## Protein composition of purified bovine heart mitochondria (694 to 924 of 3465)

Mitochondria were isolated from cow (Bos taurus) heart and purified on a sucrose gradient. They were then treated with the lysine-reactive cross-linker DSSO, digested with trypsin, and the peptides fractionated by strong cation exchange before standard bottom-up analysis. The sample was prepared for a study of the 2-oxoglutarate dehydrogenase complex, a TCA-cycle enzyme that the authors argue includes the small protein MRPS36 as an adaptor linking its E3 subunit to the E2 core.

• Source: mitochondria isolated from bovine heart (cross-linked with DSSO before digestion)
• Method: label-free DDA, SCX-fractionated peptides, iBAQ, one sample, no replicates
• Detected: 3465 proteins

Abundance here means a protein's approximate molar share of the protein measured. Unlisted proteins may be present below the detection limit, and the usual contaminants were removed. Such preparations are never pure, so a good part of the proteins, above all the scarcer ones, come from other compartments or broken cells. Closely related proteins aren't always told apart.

| rank | symbol | protein | amount (ppm) |
| --- | --- | --- | --- |
| 694 | SYNM | Synemin | 63 |
| 695 | HSPB2 | Heat shock 27kDa protein 2 | 62 |
| 696 | RHOT1 | Mitochondrial Rho GTPase 1 | 62 |
| 697 | ME3 | Malic enzyme 3 | 62 |
| 698 | SNTA1 | Alpha-1-syntrophin | 62 |
| 699 | TIMM13 | Translocase of inner mitochondrial membrane 13 | 62 |
| 700 | H1-0 | Histone H1.0 | 62 |
| 701 | QDPR | Dihydropteridine reductase | 62 |
| 702 | COA5 | Cytochrome c oxidase assembly factor 5 | 62 |
| 703 | MRPS35 | Small ribosomal subunit protein mS35 | 62 |
| 704 | CATHL4 | Cathelicidin-4 | 62 |
| 705 | RCN1 | Reticulocalbin 1 | 62 |
| 706 | A0A3Q1MSF6 | Ig-like domain-containing protein | 61 |
| 707 | LIAS | Lipoyl synthase, mitochondrial | 60 |
| 708 | PLEC | Plectin | 60 |
| 709 | LMNB2 | Lamin B2 | 60 |
| 710 | PREY | Protein preY, mitochondrial | 60 |
| 711 | SGCG | Gamma-sarcoglycan | 60 |
| 712 | CMC2 | COX assembly mitochondrial protein 2 homolog | 59 |
| 713 | MRPS25 | Small ribosomal subunit protein mS25 | 59 |
| 714 | LGALS1 | Galectin-1 | 59 |
| 715 | TXN2 | Thioredoxin, mitochondrial | 59 |
| 716 | CAMK2D | Calcium/calmodulin-dependent protein kinase type II subunit delta | 59 |
| 717 | NAXD | ATP-dependent (S)-NAD(P)H-hydrate dehydratase | 59 |
| 718 | MFGE8 | Lactadherin | 59 |
| 719 | AUH | Uncharacterized protein | 59 |
| 720 | NID2 | Nidogen 2 | 58 |
| 721 | OXA1L | Mitochondrial inner membrane protein OXA1L | 58 |
| 722 | ECHDC2 | Enoyl-CoA hydratase domain-containing protein 2, mitochondrial | 58 |
| 723 | C9 | Complement component C9 | 58 |
| 724 | FGG | Fibrinogen gamma-B chain | 58 |
| 725 | PDLIM1 | PDZ and LIM domain 1 | 58 |
| 726 | HSD17B12 | LOC789567 protein | 57 |
| 727 | DDX58 | DExD/H-box helicase 58 | 57 |
| 728 | RPN1 | Dolichyl-diphosphooligosaccharide--protein glycosyltransferase subunit 1 | 57 |
| 729 | ALDH18A1 | Delta-1-pyrroline-5-carboxylate synthase | 57 |
| 730 | ANXA1 | Annexin A1 | 57 |
| 731 | CEND1 | Cell cycle exit and neuronal differentiation 1 | 57 |
| 732 | MRPL54 | Large ribosomal subunit protein mL54 | 57 |
| 733 | TOMM7 | Mitochondrial import receptor subunit TOM7 homolog | 57 |
| 734 | ISCA2 | Iron-sulfur cluster assembly 2 homolog, mitochondrial | 56 |
| 735 | ACSF3 | Malonate--CoA ligase ACSF3, mitochondrial | 56 |
| 736 | TMED2 | RNP24 | 56 |
| 737 | PRKAR1A | cAMP-dependent protein kinase type I-alpha regulatory subunit | 56 |
| 738 | RAB12 | RAB12 protein | 56 |
| 739 | MRPL9 | Large ribosomal subunit protein bL9m | 56 |
| 740 | CCDC90B | CCDC90B protein | 56 |
| 741 | UQCC3 | Ubiquinol-cytochrome-c reductase complex assembly factor 3 | 56 |
| 742 | YWHAZ | 14-3-3 protein zeta/delta | 56 |
| 743 | LACTB | Serine beta-lactamase-like protein LACTB, mitochondrial | 56 |
| 744 | NID1 | NID1 protein | 56 |
| 745 | PTCD3 | Small ribosomal subunit protein mS39 | 56 |
| 746 | GPD1L | Glycerol-3-phosphate dehydrogenase | 55 |
| 747 | MRPL21 | Large ribosomal subunit protein bL21m | 55 |
| 748 | ACAD10 | Uncharacterized protein | 55 |
| 749 | FLNC | Filamin C | 55 |
| 750 | FOXRED1 | FAD-dependent oxidoreductase domain-containing protein 1 | 55 |
| 751 | PRELP | Prolargin | 55 |
| 752 | CYP27A1 | Uncharacterized protein | 55 |
| 753 | RPL11 | Large ribosomal subunit protein uL5 | 55 |
| 754 | NDUFAF5 | NADH:ubiquinone oxidoreductase complex assembly factor 5 | 54 |
| 755 | BAX | Apoptosis regulator BAX | 54 |
| 756 | DYSF | Dysferlin | 54 |
| 757 | PARL | Presenilin-associated rhomboid-like protein, mitochondrial | 54 |
| 758 | MRPL14 | Large ribosomal subunit protein uL14m | 54 |
| 759 | MPST | Sulfurtransferase | 54 |
| 760 | RPS8 | Small ribosomal subunit protein eS8 | 53 |
| 761 | COMTD1 | Catechol-O-methyltransferase domain containing 1 | 53 |
| 762 | RPL10/RPL10L | Large ribosomal subunit protein uL16 | 53 |
| 763 | PDK2 | Protein-serine/threonine kinase | 53 |
| 764 | RPL35 | Large ribosomal subunit protein uL29 | 52 |
| 765 | RAB5A | Ras-related protein Rab-5A | 52 |
| 766 | PPP2R1A | Serine/threonine-protein phosphatase 2A 65 kDa regulatory subunit A alpha isoform | 52 |
| 767 | PTGES3 | Prostaglandin E synthase 3 | 52 |
| 768 | MRPL3 | Large ribosomal subunit protein uL3m | 52 |
| 769 | CAPZA2 | F-actin-capping protein subunit alpha-2 | 52 |
| 770 | BCAP31 | B-cell receptor-associated protein 31 | 52 |
| 771 | LMO7 | LIM domain 7 | 52 |
| 772 | NMNAT1 | Nicotinamide/nicotinic acid mononucleotide adenylyltransferase 1 | 51 |
| 773 | H2AFY | Core histone macro-H2A | 51 |
| 774 | RAB21 | Ras-related protein Rab-21 | 51 |
| 775 | MMAB | Corrinoid adenosyltransferase MMAB | 51 |
| 776 | CATHL1 | Cathelicidin-1 | 51 |
| 777 | TPPP | Tubulin polymerization-promoting protein | 51 |
| 778 | FMC1 | Protein FMC1 homolog | 50 |
| 779 | LYNX1 | Ly-6/neurotoxin-like protein 1 | 50 |
| 780 | RNH1 | Ribonuclease/angiogenin inhibitor 1 | 50 |
| 781 | MRPS5 | Small ribosomal subunit protein uS5m | 50 |
| 782 | DARS2 | Aspartate--tRNA ligase, mitochondrial | 49 |
| 783 | MAP4 | Microtubule-associated protein | 49 |
| 784 | RDH14 | Retinol dehydrogenase 14 | 49 |
| 785 | LASP1 | LIM and SH3 domain protein 1 | 49 |
| 786 | MRPL13 | Large ribosomal subunit protein uL13m | 49 |
| 787 | CD34 | CD34 molecule | 49 |
| 788 | CTNNA1 | Catenin alpha-1 | 49 |
| 789 | TCEB2 | Elongin B | 48 |
| 790 | PGAM2 | Phosphoglycerate mutase 2 | 48 |
| 791 | MRPS10 | Small ribosomal subunit protein uS10m | 48 |
| 792 | MRPL42 | Large ribosomal subunit protein mL42 | 48 |
| 793 | POPDC2 | Popeye domain containing 2 | 48 |
| 794 | TAGLN | Transgelin | 47 |
| 795 | PTPMT1 | Protein tyrosine phosphatase, mitochondrial 1 | 47 |
| 796 | G5E513 | Ig mu chain C region | 47 |
| 797 | A0A3Q1LJ98 | Uncharacterized protein | 47 |
| 798 | RPS18 | Small ribosomal subunit protein uS13 | 47 |
| 799 | MRPL18 | Large ribosomal subunit protein uL18m | 47 |
| 800 | CLGN | Calmegin | 46 |
| 801 | ASPH | Aspartyl/asparaginyl beta-hydroxylase | 46 |
| 802 | MYH9 | Myosin heavy chain 9 | 46 |
| 803 | RPL32 | Large ribosomal subunit protein eL32 | 46 |
| 804 | MRRF | Ribosome-recycling factor, mitochondrial | 46 |
| 805 | TMED4 | Transmembrane p24 trafficking protein 4 | 46 |
| 806 | MRPL34 | Large ribosomal subunit protein bL34m | 46 |
| 807 | G3N1K1 | TruB_N domain-containing protein | 46 |
| 808 | GCAT | 2-amino-3-ketobutyrate coenzyme A ligase, mitochondrial | 46 |
| 809 | ALDH9A1 | 4-trimethylaminobutyraldehyde dehydrogenase | 46 |
| 810 | NME3 | Nucleoside diphosphate kinase | 45 |
| 811 | ERH | Enhancer of rudimentary homolog | 45 |
| 812 | DMAC2 | Distal membrane-arm assembly complex protein 2 | 45 |
| 813 | EMD | EMD protein | 45 |
| 814 | COX18 | Cytochrome c oxidase assembly factor COX18 | 45 |
| 815 | RPN2 | Dolichyl-diphosphooligosaccharide--protein glycosyltransferase subunit 2 | 45 |
| 816 | MRPS28 | Small ribosomal subunit protein bS1m | 45 |
| 817 | PPM1K | Protein phosphatase Mn(2+)-dependent 1K | 45 |
| 818 | CYB5R1 | NADH-cytochrome b5 reductase 1 | 45 |
| 819 | ACTR2 | Actin-related protein 2 | 45 |
| 820 | GATC | Glutamyl-tRNA(Gln) amidotransferase subunit C, mitochondrial | 44 |
| 821 | MRPL37 | Large ribosomal subunit protein mL37 | 44 |
| 822 | MMAA | MMAA protein | 44 |
| 823 | EXOG | Exo/endonuclease G | 44 |
| 824 | GADD45GIP1 | Large ribosomal subunit protein mL64 | 44 |
| 825 | MRPL23 | Mitochondrial ribosomal protein L23 | 44 |
| 826 | TMEM256 | Transmembrane protein 256 | 44 |
| 827 | MRPL57 | Large ribosomal subunit protein mL63 | 44 |
| 828 | TARS2 | Threonyl-tRNA synthetase 2, mitochondrial | 44 |
| 829 | MRPL15 | Large ribosomal subunit protein uL15m | 44 |
| 830 | ADPRHL1 | Inactive ADP-ribosyltransferase ARH2 | 44 |
| 831 | SUB1 | SUB1 homolog, transcriptional regulator | 44 |
| 832 | ILK | Scaffold protein ILK | 44 |
| 833 | GPD2 | Glycerol-3-phosphate dehydrogenase, mitochondrial | 44 |
| 834 | A0A3Q1LWV8 | Ig-like domain-containing protein | 44 |
| 835 | AMT | Aminomethyltransferase, mitochondrial | 43 |
| 836 | RPL15 | Large ribosomal subunit protein eL15 | 43 |
| 837 | AMACR | Alpha-methylacyl-CoA racemase | 43 |
| 838 | HOGA1 | 4-hydroxy-2-oxoglutarate aldolase, mitochondrial | 43 |
| 839 | COBL | Cordon-bleu homolog (Mouse) | 43 |
| 840 | LANCL2 | LANCL2 protein | 43 |
| 841 | GPC1 | Glypican-1 | 43 |
| 842 | RPL38 | Large ribosomal subunit protein eL38 | 43 |
| 843 | BOLA3 | BolA-like protein 3 | 43 |
| 844 | YWHAQ | 14-3-3 protein theta | 43 |
| 845 | BCAM | Basal cell adhesion molecule | 43 |
| 846 | DAP3 | Small ribosomal subunit protein mS29 | 43 |
| 847 | LYPLA1 | Acyl-protein thioesterase 1 | 43 |
| 848 | NT5C1A | 5-nucleotidase, cytosolic IA | 43 |
| 849 | FERMT2 | FERMT2 protein | 42 |
| 850 | SH3BGRL3 | SH3 domain-binding glutamic acid-rich-like protein 3 | 42 |
| 851 | CALR | Calreticulin | 42 |
| 852 | TMEM126B | Transmembrane protein 126B | 42 |
| 853 | SUMO2 | Small ubiquitin-related modifier 2 | 42 |
| 854 | ZBTB20 | Zinc finger and BTB domain containing 20 | 42 |
| 855 | SLC16A7 | Solute carrier family 16 member 7 | 42 |
| 856 | GJA1 | Gap junction alpha-1 protein | 42 |
| 857 | MRPL27 | Large ribosomal subunit protein bL27m | 42 |
| 858 | SLC30A9 | Solute carrier family 30 member 9 | 42 |
| 859 | MCU | Mitochondrial calcium uniporter | 42 |
| 860 | CALM | Calmodulin | 42 |
| 861 | RPS26 | Small ribosomal subunit protein eS26 | 42 |
| 862 | TSTD1 | Thiosulfate sulfurtransferase like domain containing 1 | 41 |
| 863 | NDUFAF8 | Uncharacterized protein | 41 |
| 864 | DENR | Density-regulated protein | 41 |
| 865 | LAMB1 | Laminin subunit beta 1 | 41 |
| 866 | TAGLN2 | Transgelin-2 | 41 |
| 867 | RPL24 | Large ribosomal subunit protein eL24 | 41 |
| 868 | COMT | Catechol O-methyltransferase | 41 |
| 869 | DHTKD1 | Dehydrogenase E1 and transketolase domain containing 1 | 41 |
| 870 | HINT3 | Adenosine 5'-monophosphoramidase HINT3 | 41 |
| 871 | NADK2 | NAD kinase 2, mitochondrial | 41 |
| 872 | MRPL10 | Large ribosomal subunit protein uL10m | 41 |
| 873 | MRPS11 | Small ribosomal subunit protein uS11m | 41 |
| 874 | TIMMDC1 | Translocase of inner mitochondrial membrane domain containing 1 | 40 |
| 875 | LMNB1 | LMNB1 protein | 40 |
| 876 | NDUFAF1 | NADH:ubiquinone oxidoreductase complex assembly factor 1 | 40 |
| 877 | Q3SZY8 | Small membrane A-kinase anchor protein | 40 |
| 878 | RYR2 | Ryanodine receptor 2 | 40 |
| 879 | SPTA1 | Spectrin alpha, erythrocytic 1 | 40 |
| 880 | ATIC | Bifunctional purine biosynthesis protein ATIC | 40 |
| 881 | CTNNB1 | Catenin beta-1 | 40 |
| 882 | SLC29A1 | Solute carrier family 29 member 1 | 40 |
| 883 | RRAS | RAS related | 40 |
| 884 | PODXL | Podocalyxin like | 40 |
| 885 | SPTB | Spectrin beta chain | 40 |
| 886 | VAPA | Vesicle-associated membrane protein-associated protein A | 40 |
| 887 | LMAN2 | LMAN2 protein | 39 |
| 888 | PKM | Pyruvate kinase | 39 |
| 889 | KIF5B | Kinesin-like protein | 39 |
| 890 | GLOD4 | GLOD4 protein | 39 |
| 891 | SNTB2 | Syntrophin beta 2 | 39 |
| 892 | MIPEP | Mitochondrial intermediate peptidase | 39 |
| 893 | TMEM186 | Transmembrane protein 186 | 39 |
| 894 | GFM2 | Ribosome-releasing factor 2, mitochondrial | 38 |
| 895 | RPL21 | Similar to ribosomal protein L21 | 38 |
| 896 | HNRNPH1 | Heterogeneous nuclear ribonucleoprotein H1 | 38 |
| 897 | ABLIM2 | Actin binding LIM protein family member 2 | 38 |
| 898 | PYGB | Glycogen phosphorylase, brain form | 38 |
| 899 | OXSM | 3-oxoacyl-[acyl-carrier-protein] synthase, mitochondrial | 38 |
| 900 | C4BPA | C4b-binding protein alpha chain | 38 |
| 901 | COL15A1 | Collagen type XV alpha 1 chain | 38 |
| 902 | MRPS18C | Small ribosomal subunit protein bS18m | 38 |
| 903 | MRPS27 | Small ribosomal subunit protein mS27 | 38 |
| 904 | MRPL2 | Large ribosomal subunit protein uL2m | 38 |
| 905 | NIBAN1 | Family with sequence similarity 129 member A | 38 |
| 906 | PPOX | Protoporphyrinogen oxidase | 38 |
| 907 | SLC12A7 | Solute carrier family 12 member 7 | 38 |
| 908 | MRPL22 | Large ribosomal subunit protein uL22m | 38 |
| 909 | GLIPR2 | GLI pathogenesis-related 2 | 38 |
| 910 | CLPB | Mitochondrial disaggregase | 37 |
| 911 | RPS14 | Uncharacterized protein | 37 |
| 912 | SCO2 | Protein SCO2 homolog, mitochondrial | 37 |
| 913 | SPR | Sepiapterin reductase | 37 |
| 914 | VAT1 | Vesicle amine transport 1 | 37 |
| 915 | FXN | Frataxin, mitochondrial | 37 |
| 916 | RPS3 | Small ribosomal subunit protein uS3 | 37 |
| 917 | ITGA7 | Integrin subunit alpha 7 | 37 |
| 918 | DPYSL2 | Dihydropyrimidinase-related protein 2 | 37 |
| 919 | MRPS16 | Small ribosomal subunit protein bS16m | 36 |
| 920 | MRPL47 | Large ribosomal subunit protein uL29m | 36 |
| 921 | AK1 | Adenylate kinase isoenzyme 1 | 36 |
| 922 | A0A3Q1N174 | Uncharacterized protein | 36 |
| 923 | ADD1 | Adducin 1 | 36 |
| 924 | RPS25 | Small ribosomal subunit protein eS25 | 36 |